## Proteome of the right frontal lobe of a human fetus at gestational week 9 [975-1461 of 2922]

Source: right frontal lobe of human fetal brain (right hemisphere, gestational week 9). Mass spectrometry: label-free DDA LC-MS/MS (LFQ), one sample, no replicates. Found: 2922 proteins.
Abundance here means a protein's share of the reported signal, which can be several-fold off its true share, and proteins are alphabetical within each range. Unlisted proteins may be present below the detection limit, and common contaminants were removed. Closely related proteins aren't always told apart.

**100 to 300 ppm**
- ABCE1
- ABHD10
- ABI1
- ABI2
- ACBD3
- ACBD7
- ACTR1B
- ADD2
- ADPRS
- ADRM1
- ADSS2
- AFDN
- AFG3L2
- AGO1
- AIMP1
- AIMP2
- ALDH1B1
- ALDH6A1
- AMER2
- ANKFY1
- AP1B1
- AP2A2
- AP2M1
- APEH
- APOE
- ARCN1
- ARHGAP35
- ARHGEF2
- ARPC3
- ARPC4
- ARPC5L
- ATP1B1
- ATP2B4
- ATP5F1EP2/ATP5F1E
- ATP6V1A
- ATP6V1E1
- ATXN2L
- BACC1
- BCAP31
- BCL11B
- BDH2
- BGN
- BLMH
- C12orf57
- CAD
- CADM4
- CADPS
- CAMKV
- CAP2
- CASK
- CDC42EP4
- CDC5L
- CDK2
- CDV3
- CELF1
- CFAP20
- CFL2
- CHCHD3
- CHD4
- CHLSN
- CHMP4A
- CIAPIN1
- CISD1
- CKAP5
- CKMT1A
- CLTB
- CLU
- CMBL
- CNP
- COL18A1
- COL4A2
- COL6A2
- COPS4
- COPS6
- COPS8
- CPSF6
- CSRP1
- CTPS1
- CTSC
- CYB5B
- CYRIA
- CZIB
- DCHS1
- DCN
- DCTN3
- DCTPP1
- DCXR
- DDT/DDTL
- DDX39A
- DECR1
- DENR
- DHFR
- DIABLO
- DLD
- DLGAP4
- DLST
- DNAJA1
- DNAJA2
- DNAJB1
- DNAJB6
- DNAJC8
- DNAJC9
- DNM3
- DPP3
- DPY30
- DR1
- DRG1
- DYNC1LI1
- ECH1
- EDC4
- EFTUD2
- EHD1
- EHMT2
- EIF2B1
- EIF2S1
- EIF2S2
- EIF3B
- EIF3E
- EIF3F
- EIF4E
- EIF4G1
- EIF5
- ELAVL2
- ELAVL4
- EMD
- EML1
- EML4
- ENSA
- EPB41
- EPB41L2
- EPHA7
- EPM2AIP1
- EPS15L1
- ERLIN2
- ERP44
- ETFA
- FARSA
- FARSB
- FBL
- FDFT1
- FGA
- FHOD1
- FIS1
- FNBP1L
- FTO
- FUBP3
- G3BP1
- G3BP2
- GABARAPL2
- GARS1
- GATAD2B
- GET4
- GFAP
- GFUS
- GGH
- GLG1
- GNA13
- GNAQ
- GNG12
- GOLGA3
- GPD2
- GPS1
- GPX1
- GSS
- GSTM3
- GTF2B
- GTF2F1
- GTPBP1
- GTPBP4
- HADH
- HADHB
- HDDC2
- HDLBP
- HGS
- HK1
- HMGA1
- HPCAL1
- HPF1
- HRAS
- HSBP1
- HSD17B12
- HSD17B4
- IARS1
- IGF2BP2
- IGF2BP3
- IGLC3/IGLC2/IGLC1/…
- INA
- ITGA2
- KCTD12
- KDM1A
- KIF21A
- KIF2A
- KLC1
- KLC4
- KPNA3
- LAMB1
- LAMC1
- LANCL2
- LETM1
- LMNA
- LSM14B
- LSM8
- LTA4H
- LUC7L3
- LYPLA2
- MACF1
- MAGED2
- MANF
- MAP4K4
- MCAM
- ME2
- MOB1A/MOB1B
- MOB4
- MTCH2
- MTDH
- MVD
- MYL1/MYL3
- NAE1
- NANS
- NAXE
- NCAN
- NCAPD2
- NCDN
- NCKAP1
- NDRG2
- NDUFA12
- NDUFS3
- NDUFS4
- NEDD4L
- NEDD8
- NHERF1
- NIPBL
- NIPSNAP2
- NIT2
- NOP56
- NRCAM
- NSF
- NT5C2
- NUBP1
- NUDCD2
- NUDT1
- NUDT10/NUDT11
- NUDT3
- NUP153
- NUP43
- NUP62
- NUP93
- NUTF2
- OGA
- OXCT1
- OXSR1
- PAIP1
- PBX1/PBX2
- PCNP
- PDE1A
- PDHB
- PDLIM1
- PFAS
- PFDN1
- PFKP
- PGM2
- PHF5A
- PHF6
- PIK3C2B
- PIP4K2B
- PLXNB2
- PMVK
- POGZ
- POLR2A
- POLR2H
- POU3F3
- PPA2
- PPAT
- PPM1G
- PPP1R12A
- PPP2R5D
- PPP3CA
- PPP3R1
- PPP5C
- PPT1
- PRKAR1A
- PRKAR2A
- PRKCA
- PRKRA
- PSMC4
- PSMC5
- PSME1
- PSMF1
- PTGR1
- RAB13
- RAB5B
- RAB6B
- RAD21
- RAE1
- RANBP3
- RAP1A
- RAP1GDS1
- RBM10
- RBM25
- RBM26
- RBM3
- RCN2
- RECQL
- REPS1
- RFC3
- RNASEH2A
- RNPEP
- RNPS1
- ROCK2
- ROMO1
- RPA3
- RPL13
- RPL36
- RPL37A
- RPRD1A
- RPRD1B
- SAP18
- SAR1A
- SART1
- SART3
- SCFD1
- SCP2
- SDCBP
- SDHA
- SEC23A
- SEC61G
- SEPTIN3
- SEPTIN5
- SERPINB6
- SERPINF1
- SF3A2
- SF3B5
- SF3B6
- SFXN3
- SH3GL1
- SHTN1
- SLC1A3
- SLC7A5
- SMARCA5
- SMARCB1
- SMARCE1
- SMNDC1
- SMU1
- SNRNP40
- SNRPA1
- SNRPE
- SNX3
- SOD2
- SPCS2
- SRC
- SRGAP2
- SRP72
- SRSF11
- SRSF6
- SSR4
- STOML2
- STX12
- STXBP1
- SUCLA2
- SUCLG1
- SUGT1
- SULT1E1
- SUPT5H
- TAGLN
- TARS1
- TAX1BP3
- TBCD
- TBR1
- TCEA1
- TCEAL3/TCEAL6
- TECR
- TFAM
- TGM2
- THOP1
- THYN1
- TIA1
- TIMM50
- TMA7
- TOMM40
- TP53I11
- TPD52L2
- TPR
- TRA2A
- TRIM2
- TSNAX
- TTLL12
- TWF1
- TXNDC5
- TXNRD1
- UBA3
- UBAP2L
- UBE2L3/UBE2L5
- UBR4
- UBTF
- UGP2
- USO1
- USP7
- VAPB
- VPS26B
- VPS52
- VRK1
- VTN
- WARS1
- WASF1
- WDR82
- XPNPEP1
- XPO7
- YLPM1
- YTHDF2
- YTHDF3

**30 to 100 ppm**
- ABCF1
- ADD3
- ADNP
- AKT1
- ALDH3A2
- AP1G1
- AP3B1
- AP3S1
- BAZ1B
- BTF3L4
- CAPG
- CAPNS1
- CCAR1
- CD59
- CD99
- CDS2
- CELF2
- CFDP1
- CNTN1
- COPS3
- CRYM
- CSNK2A1/CSNK2A3
- CTSB
- DDRGK1
- EEF1A2
- ERC1
- FAM107B
- FIP1L1
- FN3K
- FTH1
- GLYR1
- IGFBP2
- IK
- KPNA1
- MPDU1
- NCAPG
- NCBP1
- NID2
- NOP58
- NUP210
- OGDH
- PDCD4
- PHC2
- PHYHIPL
- PLCG1
- PLPP3
- PNN
- POLR2B
- PPME1
- PPP4R2
- RANBP2
- RFC2
- RPL34
- RPS24
- RRAS2
- RRM2
- SEC24C
- SMARCC1
- SNX5
- SRP54
- STAT3
- SYNE2
- SYT1
- TFRC
- TMED9
- TOMM22
- TOMM70
- TOP1
- TUBG1/TUBG2
- TWF2
- UBXN4
- UCHL3
- UROD
- VPS26A
- VPS29
- WDR77
- YARS1